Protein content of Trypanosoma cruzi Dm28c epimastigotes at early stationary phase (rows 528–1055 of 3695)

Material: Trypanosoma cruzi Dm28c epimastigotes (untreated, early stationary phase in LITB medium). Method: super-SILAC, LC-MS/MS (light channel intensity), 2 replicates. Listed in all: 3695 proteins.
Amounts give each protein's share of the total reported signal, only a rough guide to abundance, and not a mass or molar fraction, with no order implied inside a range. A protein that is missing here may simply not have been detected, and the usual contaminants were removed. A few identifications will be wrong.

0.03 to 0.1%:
Gene,Name
TCDM_00002,Uncharacterized protein
TCDM_00202,Chaperone DNAJ protein
TCDM_00247,Dynamin
TCDM_00379,26S protease regulatory subunit
TCDM_00644,RRM domain-containing protein
TCDM_00709,Unspecified product
TCDM_00881,Dynein intermediate chain
TCDM_01016,CTP synthase
TCDM_01139,Dynein heavy chain
TCDM_01197,Cytochrome-c oxidase
TCDM_01223,Eukaryotic translation initiation factor 3 subunit L
TCDM_01382,Adenine phosphoribosyltransferase
TCDM_01425,Small GTP-binding protein Rab28
TCDM_01537,Kinesin-like protein
TCDM_01548,Aminopeptidase
TCDM_01645,CAAX prenyl protease 1
TCDM_01649,Isopentenyl-diphosphate delta-isomerase
TCDM_01758,Splicing factor TSR1
TCDM_01781,Vacuolar import/degradation Vid27 C-terminal domain-containing protein
TCDM_02048,Elongation factor
TCDM_02049,Electron transfer flavoprotein
TCDM_02054,Retrotransposon hot spot (RHS) protein
TCDM_02092,MORN repeat-containing protein 1
TCDM_02118,RNA-binding protein
TCDM_02135,Uncharacterized protein
TCDM_02494,Serine-palmitoyl-CoA transferase
TCDM_02518,DUF7759 domain-containing protein
TCDM_02700,AB hydrolase-1 domain-containing protein
TCDM_02811,NAD-dependent epimerase/dehydratase domain-containing protein
TCDM_02932,NADH dehydrogenase
TCDM_02958,Membrane associated protein
TCDM_03086,ABC transporter
TCDM_03128,DNA topoisomerase 2
TCDM_03311,MIF4G domain-containing protein
TCDM_03319,LsmAD domain-containing protein
TCDM_03446,CCR4-NOT transcription complex subunit 10
TCDM_03472,Kinetoplast-associated protein
TCDM_03488,Uncharacterized protein
TCDM_03721,2-oxoisovalerate dehydrogenase beta subunit
TCDM_03834,Tyrosyl or methionyl-tRNA synthetase
TCDM_04252,Centromere/microtubule binding protein cbf5
TCDM_04274,Oxidoreductase
TCDM_04464,RNA guanylyltransferase
TCDM_04468,BAR domain-containing protein
TCDM_04626,DNA topoisomerase
TCDM_04639,Major vault protein
TCDM_04715,G-actin binding protein
TCDM_04780,Fibrillarin
TCDM_05432,ADP/ATP translocase
TCDM_05498,RRM domain-containing protein
TCDM_05648,"Fructose-1,6-bisphosphatase"
TCDM_05730,Paraflagellar rod component
TCDM_05746,Amino acid aldolase
TCDM_05801,SNAP protein
TCDM_06016,Proteasome regulatory non-ATPase subunit 6
TCDM_06198,Uncharacterized protein
TCDM_06378,Leucine-rich repeat protein
TCDM_06395,Vacuolar ATP synthase subunit b
TCDM_06617,Proteasome alpha 7 subunit
TCDM_06643,Flagellar attachment zone protein 1 conserved domain-containing protein
TCDM_06776,ATP-binding cassette protein
TCDM_06857,GMP synthase
TCDM_06949,Calpain-like cysteine peptidase
TCDM_06989,U-box domain-containing protein
TCDM_07343,Flagellar attachment zone protein 1
TCDM_07764,Flagellar radial spoke component
TCDM_07809,Adenosine monophosphate deaminase
TCDM_07835,Putative Unc104-like kinesin
TCDM_08009,Isovaleryl-coA dehydrogenase
TCDM_08130,Peptidase M20 dimerisation domain-containing protein
TCDM_08695,Thiamin pyrophosphokinase thiamin-binding domain-containing protein
TCDM_09288,Uncharacterized protein
TCDM_09345,Fatty acid desaturase
TCDM_09509,Eukaryotic translation initiation factor 3 subunit E
TCDM_09597,Calpain-like cysteine peptidase
TCDM_09878,Glutamate--cysteine ligase
TCDM_09932,Centrin
TCDM_10151,Uncharacterized protein
TCDM_10230,Retrotransposon hot spot (RHS) protein
TCDM_11665,Retrotransposon hot spot (RHS) protein
TCDM_13852,Ribosomal protein S29
TCDM_13905,Universal minicircle sequence binding protein (UMSBP)
TCDM_14147,Uncharacterized protein
TCDM_14207,CSN8/PSMD8/EIF3K domain-containing protein
TCDM_14333,Ran-binding protein 1
TCDM_14426,Ribosomal protein S26
TCDM_14427,60S ribosomal protein L32
TCDM_14439,Uncharacterized protein

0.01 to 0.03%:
Gene,Description
KYNU,Kynureninase
psmd11,26S proteasome non-ATPase regulatory subunit 11
TCDM_00037,DNA polymerase
TCDM_00045,Uncharacterized protein
TCDM_00046,Flagellar attachment zone protein 1 conserved domain-containing protein
TCDM_00051,3-demethylubiquinone-9 3-methyltransferase
TCDM_00103,Uncharacterized protein
TCDM_00108,Proteasome subunit beta type
TCDM_00121,Galactokinase
TCDM_00137,Structural maintenance of chromosomes protein
TCDM_00153,Dihydroxyacetone kinase
TCDM_00189,Glycerol kinase
TCDM_00206,Pentacotripeptide-repeat region of PRORP domain-containing protein
TCDM_00265,Aspartyl aminopeptidase
TCDM_00310,Uncharacterized protein
TCDM_00313,Inosine-adenosine-guanosine-nucleoside hydrolase
TCDM_00325,Phosphatidylinositol-4-phosphate 5-kinase
TCDM_00354,Ubiquitin-like domain-containing protein
TCDM_00366,Uncharacterized protein
TCDM_00420,Protein transport protein Sec13
TCDM_00427,Glycylpeptide N-tetradecanoyltransferase
TCDM_00457,Uncharacterized protein
TCDM_00473,Proteasome regulatory non-ATPase subunit 8
TCDM_00502,Protein kinase
TCDM_00515,Sarcoplasmic reticulum glycoprotein
TCDM_00530,Intraflagellar transport protein 80
TCDM_00536,Protein kinase
TCDM_00560,Methionine aminopeptidase
TCDM_00569,CYTH domain-containing protein
TCDM_00577,Kinesin-like protein
TCDM_00642,3-methylcrotonoyl-CoA carboxylase beta subunit
TCDM_00659,ATPase ASNA1 homolog
TCDM_00666,Uncharacterized protein
TCDM_00667,40S ribosomal protein S21
TCDM_00682,Sister chromatid cohesion protein
TCDM_00687,Uncharacterized protein
TCDM_00711,Eukaryotic release factor 3
TCDM_00777,DnaJ chaperone protein
TCDM_00804,33 kDa inner dynein arm light chain
TCDM_00839,Mitochondrial carrier protein
TCDM_00861,Ubiquitin carboxyl-terminal hydrolase
TCDM_00893,Ankyrin/TPR repeat protein
TCDM_00894,Guanine nucleotide-binding protein beta subunit-like protein
TCDM_00896,Enkurin domain-containing protein
TCDM_00898,J domain-containing protein
TCDM_00901,Copper homeostasis protein
TCDM_00953,Protein kinase
TCDM_00954,Treble clef zinc finger domain-containing protein
TCDM_00967,Cytochrome c oxidase assembly factor
TCDM_00969,Vesicle-fusing ATPase
TCDM_01002,Serine/threonine protein phosphatase 2A regulatory subunit
TCDM_01030,Uncharacterized protein
TCDM_01050,Deoxyhypusine synthase
TCDM_01051,Transmembrane protein
TCDM_01067,phosphoglycerate kinase
TCDM_01096,Pumilio protein
TCDM_01100,N-acetyltransferase subunit Nat1
TCDM_01121,Protein MEMO1
TCDM_01172,C3H1-type domain-containing protein
TCDM_01187,Mitochondrial elongation factor G
TCDM_01202,RNA-editing substrate-binding complex 6 protein domain-containing protein
TCDM_01209,ER membrane protein complex subunit 3
TCDM_01225,Dolicholphosphate-mannose synthase
TCDM_01239,Stress-inducible protein STI1
TCDM_01279,Dynein heavy chain
TCDM_01282,Protein kinase C substrate protein
TCDM_01334,Acyl-ACP thioesterase-like C-terminal domain-containing protein
TCDM_01351,Uncharacterized protein
TCDM_01366,C-1-tetrahydrofolate synthase
TCDM_01381,Adenine phosphoribosyltransferase
TCDM_01424,Aldehyde dehydrogenase
TCDM_01471,Calcium-binding protein
TCDM_01493,DREV methyltransferase
TCDM_01503,Uncharacterized protein
TCDM_01508,DUF4139 domain-containing protein
TCDM_01515,"dTDP-glucose 4,6-dehydratase"
TCDM_01529,Mitochondrial oligo U binding protein TBRGG1
TCDM_01544,PGAP2IP C-terminal nuclease-like domain-containing protein
TCDM_01555,UDP-N-acetylglucosamine pyrophosphorylase
TCDM_01558,Radial spoke head protein 9 homolog
TCDM_01574,Nucleoporin
TCDM_01711,Eukaryotic translation initiation factor 3 subunit h
TCDM_01713,Calcium-transporting ATPase
TCDM_01769,Serine/threonine protein kinase
TCDM_01802,Cation-transporting ATPase
TCDM_01838,Uncharacterized protein
TCDM_01839,Damage-control phosphatase ARMT1-like metal-binding domain-containing protein
TCDM_01843,Lanosterol synthase
TCDM_01863,Sodium stibogluconate resistance protein
TCDM_01924,Peripherally associated
TCDM_01945,Mercaptopyruvate sulfurtransferase
TCDM_01947,ABC transporter
TCDM_01953,Adenosine kinase
TCDM_01956,Nucleoporin
TCDM_01993,ENTH domain-containing protein
TCDM_02042,Ubiquitin carboxyl-terminal hydrolase
TCDM_02072,Casein kinase 1 isoform 2
TCDM_02084,CAS/CSE/importin domain protein
TCDM_02089,Uncharacterized protein
TCDM_02108,Trichohyalin-plectin-homology domain-containing protein
TCDM_02177,Reticulon-like protein
TCDM_02181,Uncharacterized protein
TCDM_02183,VHS domain-containing protein
TCDM_02185,Kinesin-like protein
TCDM_02215,MIF4G domain-containing protein
TCDM_02229,Uncharacterized protein
TCDM_02264,Macro domain-containing protein
TCDM_02279,Biotin/lipoate protein ligase
TCDM_02296,Malate dehydrogenase (Quinone)
TCDM_02299,Signal recognition particle receptor like protein
TCDM_02309,Activator of Hsp90 ATPase AHSA1-like N-terminal domain-containing protein
TCDM_02310,RNA-binding protein
TCDM_02318,Glycogen synthase kinase-3 alpha
TCDM_02323,NTF2 domain-containing protein
TCDM_02348,Vacuolar ATP synthase subunit c
TCDM_02356,"FYVE, RhoGEF and PH domain-containing protein 2"
TCDM_02357,ATP-dependent zinc metallopeptidase
TCDM_02382,TOG domain-containing protein
TCDM_02425,"1,2-Dihydroxy-3-keto-5-methylthiopentene dioxygenase"
TCDM_02453,AB hydrolase-1 domain-containing protein
TCDM_02471,Gamma-adaptin 1
TCDM_02501,Transmembrane 9 superfamily member
TCDM_02504,WW domain-containing protein
TCDM_02520,GST C-terminal domain-containing protein
TCDM_02568,NADH-cytochrome b5 reductase
TCDM_02647,Serine/threonine-protein phosphatase
TCDM_02731,Enoyl-CoA hydratase/isomerase family protein
TCDM_02774,Signal recognition particle subunit SRP68
TCDM_02804,Uncharacterized protein
TCDM_02817,RNA helicase
TCDM_02821,Thiolase protein-like protein
TCDM_02838,Uncharacterized protein
TCDM_02857,Pentacotripeptide-repeat region of PRORP domain-containing protein
TCDM_02885,Phosphoribosylpyrophosphate synthetase
TCDM_02893,Thimet oligopeptidase
TCDM_02918,Uncharacterized protein
TCDM_02935,Phosphoribosylpyrophosphate synthetase
TCDM_02948,"Putative aminopeptidase, putative,metallo-peptidase, Clan MG, Family M24"
TCDM_02973,Protein transport protein Sec24A
TCDM_02978,Uncharacterized protein
TCDM_03024,Flagellar radial spoke protein
TCDM_03093,Calmodulin
TCDM_03134,EF-hand domain-containing protein
TCDM_03163,Major vault protein
TCDM_03164,Uncharacterized protein
TCDM_03177,Aldehyde dehydrogenase
TCDM_03188,Proteasome subunit beta type
TCDM_03227,RanBP2-type domain-containing protein
TCDM_03229,Cilia- and flagella-associated protein 36
TCDM_03230,Uncharacterized protein
TCDM_03241,FLA1-binding protein
TCDM_03263,Dynein assembly factor with WD repeat domains 1
TCDM_03266,Uncharacterized protein
TCDM_03323,Cilia- and flagella-associated protein 45
TCDM_03327,Flagellar protofilament ribbon protein
TCDM_03350,Phosphoinositide-binding protein
TCDM_03362,Importin 1
TCDM_03388,Short-chain dehydrogenase
TCDM_03396,Uncharacterized protein
TCDM_03454,Cilia- and flagella-associated protein 206
TCDM_03482,Paraflagellar rod component
TCDM_03616,Pyroglutamyl-peptidase I (PGP)
TCDM_03690,Enoyl-CoA hydratase/isomerase family protein
TCDM_03738,EF-hand domain-containing protein
TCDM_03841,Coatomer delta subunit
TCDM_03869,Amidase domain-containing protein
TCDM_03880,Uncharacterized protein
TCDM_03896,Endoplasmic reticulum oxidoreductin
TCDM_03940,Glycerol kinase
TCDM_03952,Uncharacterized protein
TCDM_03956,3-oxo-5-alpha-steroid 4-dehydrogenase
TCDM_03972,CCR4-NOT transcription complex subunit 3
TCDM_03990,Monooxygenase
TCDM_03997,Spliced leader RNA PSE-promoter transcription factor
TCDM_03998,(d)CMP kinase
TCDM_04007,Protein phosphatase
TCDM_04037,IFT81 calponin homology domain-containing protein
TCDM_04068,Importin beta-1 subunit
TCDM_04086,Proteasome regulatory non-ATPase subunit 11
TCDM_04147,Uncharacterized protein
TCDM_04198,Exocyst complex component Sec8
TCDM_04207,Metaxin glutathione S-transferase domain-containing protein
TCDM_04236,Mitochondrial structure specific endonuclease I (SSE-1)
TCDM_04247,Peroxin 14
TCDM_04265,Letm1 RBD domain-containing protein
TCDM_04273,Uncharacterized protein
TCDM_04320,Uncharacterized protein
TCDM_04336,Uncharacterized protein
TCDM_04343,Uncharacterized protein
TCDM_04378,Uncharacterized protein
TCDM_04384,Heat shock protein HslVU
TCDM_04393,RRM domain-containing protein
TCDM_04408,Calpain catalytic domain-containing protein
TCDM_04417,SB domain-containing protein
TCDM_04427,HECT-type E3 ubiquitin transferase
TCDM_04446,Proteasome regulatory non-ATPase subunit
TCDM_04475,MEX67-like NTF2-like domain-containing protein
TCDM_04479,WASH complex subunit strumpellin
TCDM_04487,BRO1 domain-containing protein
TCDM_04562,RNA polymerase I
TCDM_04579,Dynein heavy chain
TCDM_04595,Carbonic anhydrase-like protein
TCDM_04661,CFA20 domain-containing protein
TCDM_04674,Vacuolar protein sorting-associated protein 35
TCDM_04677,Putative chaperone DNAJ protein
TCDM_04685,La RNA binding protein
TCDM_04830,Uncharacterized protein
TCDM_04833,GOLD domain-containing protein
TCDM_04953,Uncharacterized protein
TCDM_05020,Serine/threonine-protein phosphatase
TCDM_05074,Coatomer epsilon subunit
TCDM_05110,Hydrolase
TCDM_05134,UDP-sugar pyrophosphorylase
TCDM_05168,FAD-binding PCMH-type domain-containing protein
TCDM_05191,Thioredoxin domain-containing protein
TCDM_05225,Aminopeptidase
TCDM_05286,Mitochondrial carrier protein
TCDM_05370,ABC transporter
TCDM_05422,Glutathione synthetase
TCDM_05423,Mitochondrial DNA polymerase I protein C
TCDM_05424,Immunodominant antigen
TCDM_05440,Protein kinase
TCDM_05528,Mevalonate kinase
TCDM_05544,Calpain-like cysteine peptidase
TCDM_05557,ATP-dependent RNA helicase
TCDM_05569,DNA-directed RNA polymerase
TCDM_05572,Ubiquitin hydrolase
TCDM_05595,Uncharacterized protein
TCDM_05627,Ribonuclease L inhibitor
TCDM_05671,Chaperone DNAJ protein
TCDM_05710,Uncharacterized protein
TCDM_05715,Rhodanese domain-containing protein
TCDM_05787,Uncharacterized protein
TCDM_05794,Proteasome regulatory non-ATPase subunit 7
TCDM_05815,B30.2/SPRY domain-containing protein
TCDM_05846,Cysteinyl-tRNA synthetase
TCDM_05854,Putative proteasome regulatory ATPase subunit 3
TCDM_05877,Proteasome subunit beta type
TCDM_05902,PX domain-containing protein
TCDM_05909,VWFA domain-containing protein
TCDM_05939,Nuclear migration protein nudC
TCDM_05969,Beta-adaptin
TCDM_05985,Nucleoporin
TCDM_06009,UDP-GlcNAc:polypeptide N-acetylglucosaminyltransferase
TCDM_06097,Mitogen activated protein kinase
TCDM_06168,Structural maintenance of chromosome 3 protein
TCDM_06184,Tetraspanin
TCDM_06187,Glutamine-dependent carbamoyl-phosphate synthetase
TCDM_06202,Fatty acyl CoA synthetase 2
TCDM_06209,Fatty acyl CoA synthetase 2
TCDM_06235,C2 domain-containing protein
TCDM_06270,Leucine-rich repeat protein
TCDM_06301,Phosphatase 2C
TCDM_06359,Sphingosine 1-phosphate lyase
TCDM_06371,Mitochondrial DEAD box protein
TCDM_06372,Threonylcarbamoyl-AMP synthase
TCDM_06394,Vacuolar ATP synthase subunit B
TCDM_06401,Membrane-bound acid phosphatase
TCDM_06431,Lysine decarboxylase domain-containing protein
TCDM_06433,Cytochrome-b5 reductase
TCDM_06470,Replication Factor A 28 kDa subunit
TCDM_06484,Lysosomal/endosomal membrane protein p67
TCDM_06503,Fumarate hydratase
TCDM_06540,Phosphomannomutase
TCDM_06571,COP-coated vesicle membrane protein
TCDM_06584,Developmentally regulated GTP-binding protein
TCDM_06598,Retrotransposon hot spot (RHS) protein
TCDM_06638,Fe2OG dioxygenase domain-containing protein
TCDM_06646,RRM domain-containing protein
TCDM_06720,Uncharacterized protein
TCDM_06724,Tryptophanyl-tRNA synthetase
TCDM_06728,J domain-containing protein
TCDM_06823,SEP domain-containing protein
TCDM_06824,Carnitine O-palmitoyltransferase II
TCDM_06838,Uncharacterized protein
TCDM_06868,Ubiquitin-like protein
TCDM_06882,Uncharacterized protein
TCDM_06919,Nucleoside diphosphate kinase
TCDM_07088,Replication factor A
TCDM_07117,Phosphonopyruvate decarboxylase
TCDM_07185,Translation initiation factor IF-2
TCDM_07246,STOP axonemal protein
TCDM_07271,Serine/threonine-protein phosphatase
TCDM_07317,Importin N-terminal domain-containing protein
TCDM_07377,Uncharacterized protein
TCDM_07419,Methyltransferase type 11 domain-containing protein
TCDM_07451,Uncharacterized protein
TCDM_07462,"Putative electron-transfer-flavoprotein, alpha polypeptide"
TCDM_07493,DM10 domain-containing protein
TCDM_07553,Uncharacterized protein
TCDM_07590,Eukaryotic translation initiation factor 3 subunit I
TCDM_07596,Glycyl-tRNA synthetase
TCDM_07638,Right handed beta helix domain-containing protein
TCDM_07643,Uncharacterized protein
TCDM_07669,Mitogen-activated protein kinase
TCDM_07671,Leucine-rich repeat protein
TCDM_07701,Adenylosuccinate lyase
TCDM_07735,SURF1-like protein
TCDM_07749,Ras-related protein rab-5
TCDM_07779,Transmembrane 9 superfamily member
TCDM_07896,Oligosaccharyl transferase subunit
TCDM_07917,Fibronectin type-III domain-containing protein
TCDM_07929,Uncharacterized protein
TCDM_07947,Uncharacterized protein
TCDM_07956,CHAT domain-containing protein
TCDM_07981,Cytochrome c1
TCDM_07985,Pitrilysin-like metalloprotease
TCDM_07998,Uncharacterized protein
TCDM_08025,Cysteine desulfurase
TCDM_08032,Intraflagellar transport protein IFT88
TCDM_08138,Soluble N-ethylmaleimide sensitive factor (NSF) attachment protein
TCDM_08151,Uncharacterized protein
TCDM_08164,Rab-GAP TBC domain-containing protein
TCDM_08181,Ubiquitin-protein ligase
TCDM_08188,Paraflagellar rod protein
TCDM_08197,ATP-dependent DEAD/H RNA helicase
TCDM_08205,Acyl-CoA dehydrogenase
TCDM_08220,ER membrane protein complex subunit 2
TCDM_08273,Nucleoporin interacting component (NUP93)
TCDM_08288,Dipeptidyl-peptidase 8-like serine peptidase
TCDM_08308,Structural maintenance of chromosome (SMC) family protein
TCDM_08320,ParcG domain containing protein
TCDM_08335,Aldose 1-epimerase
TCDM_08370,P450 reductase
TCDM_08430,Mitochondrial carrier protein
TCDM_08436,Peroxisome targeting signal 1 receptor
TCDM_08446,Protein disulfide isomerase
TCDM_08472,AMP-dependent synthetase/ligase domain-containing protein
TCDM_08476,Uncharacterized protein
TCDM_08498,Ubiquitin-like domain-containing protein
TCDM_08533,Present in the outer mitochondrial membrane proteome 22
TCDM_08534,Present in the outer mitochondrial membrane proteome 22
TCDM_08538,Uncharacterized protein
TCDM_08541,Uncharacterized protein
TCDM_08547,Uncharacterized protein
TCDM_08573,Inositol polyphosphate 1-phosphatase
TCDM_08616,Uncharacterized protein
TCDM_08618,CCR4 associated factor
TCDM_08658,Protein phosphatase 1
TCDM_08667,SPFH domain protein
TCDM_08698,Uncharacterized protein
TCDM_08766,Protein FAM184A/B N-terminal domain-containing protein
TCDM_08774,Glyceraldehyde-3-phosphate dehydrogenase
TCDM_08776,Heat shock protein 70
TCDM_08786,Uncharacterized protein
TCDM_08909,Cilia- and flagella-associated protein 53
TCDM_08914,Alanine racemase
TCDM_08953,Mitochondrial DNA primase
TCDM_08966,Kinesin-like protein
TCDM_08987,Dynein heavy chain
TCDM_09004,"2,4-dienoyl-coa reductase fadh1"
TCDM_09202,Methyltransferase
TCDM_09289,5-3 exonuclease XRNA
TCDM_09323,Hemagluttinin family protein
TCDM_09327,Mitogen-activated protein kinase
TCDM_09340,Kinetoplast polyadenylation/uridylation factor 1
TCDM_09351,Cilia- and flagella-associated protein 58 central coiled coil domain-containing protein
TCDM_09355,Mitochondrial carrier protein
TCDM_09411,Nucleosome assembly protein
TCDM_09445,Serine/threonine protein phosphatase type 5
TCDM_09463,Mevalonate-diphosphate decarboxylase
TCDM_09533,GP-PDE domain-containing protein
TCDM_09542,Fatty acid desaturase
TCDM_09575,Uncharacterized protein
TCDM_09596,Calpain catalytic domain-containing protein
TCDM_09601,Radial spoke protein 3
TCDM_09728,Peptidase
TCDM_09736,3-methylcrotonyl-CoA carboxylase
TCDM_09783,Uncharacterized protein
TCDM_09792,Peptidyl-prolyl cis-trans isomerase
TCDM_09797,Succinate dehydrogenase subunit
TCDM_09818,Fe2OG dioxygenase domain-containing protein
TCDM_09869,Choline/carnitine O-acyltransferase
TCDM_09927,Farnesyl pyrophosphate synthase
TCDM_09928,Intraflagellar transport protein-like protein
TCDM_09941,U2 splicing auxiliary factor
TCDM_09952,Uncharacterized protein
TCDM_10104,Mitochondrial edited mRNA stability factor 1
TCDM_10216,EF-hand domain-containing family member C2
TCDM_10248,Retrotransposon hot spot (RHS) protein
TCDM_10292,"Sedoheptulose-1,7-bisphosphatase"
TCDM_10424,DNA-directed RNA polymerase
TCDM_10531,p-nitrophenylphosphatase
TCDM_10659,Complement regulatory protein
TCDM_10698,GDP-mannose pyrophosphorylase
TCDM_10708,CCR4-NOT transcription complex subunit 11
TCDM_10742,Dihydrolipoamide dehydrogenase
TCDM_10831,Retrotransposon hot spot (RHS) protein
TCDM_10924,Heat shock protein-like protein
TCDM_11312,Retrotransposon hot spot (RHS) protein
TCDM_11532,C3H1-type domain-containing protein
TCDM_11639,Retrotransposon hot spot (RHS) protein
TCDM_11662,Retrotransposon hot spot (RHS) protein
TCDM_11729,Retrotransposon hot spot (RHS) protein
TCDM_11736,Uncharacterized protein
TCDM_11908,Myosin heavy chain
TCDM_11993,Fatty acyl CoA synthetase
TCDM_12050,Retrotransposon hot spot (RHS) protein
TCDM_12059,Retrotransposon hot spot protein (RHS)
TCDM_12366,Putative retrotransposon hot spot (RHS) protein
TCDM_12400,Retrotransposon hot spot (RHS) protein
TCDM_12557,N-acetyltransferase domain-containing protein
TCDM_12663,Dispersed protein family protein 1 (DGF-1)
TCDM_12670,Retrotransposon hot spot protein (RHS)
TCDM_12749,Retrotransposon hot spot (RHS) protein
TCDM_12817,Retrotransposon hot spot (RHS) protein
TCDM_12876,Kinesin
TCDM_13051,Retrotransposon hot spot (RHS) protein
TCDM_13094,Retrotransposon hot spot protein (RHS)
TCDM_13266,Retrotransposon hot spot (RHS) protein
TCDM_13464,Retrotransposon hot spot (RHS) protein
TCDM_13608,Retrotransposon hot spot (RHS) protein
TCDM_13774,Uncharacterized protein
TCDM_13819,Phosphatase-like protein
TCDM_13909,Peptidyl-prolyl cis-trans isomerase
TCDM_13973,Adenylate kinase
TCDM_13989,MSP domain-containing protein
TCDM_14000,Eukaryotic translation initiation factor 3 subunit G
TCDM_14024,Prefoldin subunit 2
TCDM_14105,Translocon-associated protein subunit beta
TCDM_14120,60S ribosomal protein L44
TCDM_14122,Glutathione peroxidase
TCDM_14138,Succinate dehydrogenase cytochrome B subunit
TCDM_14191,Ribosomal protein L37
TCDM_14233,Uncharacterized protein
TCDM_14235,Uncharacterized protein
TCDM_14242,Uncharacterized protein
TCDM_14246,Uncharacterized protein
TCDM_14255,Rhodanese domain-containing protein
TCDM_14288,Proteasome beta 2 subunit
TCDM_14289,Lactoylglutathione lyase-like protein
TCDM_14300,Uncharacterized protein
TCDM_14309,Small ubiquitin protein
TCDM_14312,Nuclear receptor binding factor
TCDM_14313,Uncharacterized protein
TCDM_14416,Uncharacterized protein
TCDM_14419,Histone H3 variant
TCDM_14420,Adenylate kinase
TCDM_14469,Dispersed protein family protein 1 (DGF-1)
TCDM_14470,Archaic translocase of outer membrane 11 kDa subunit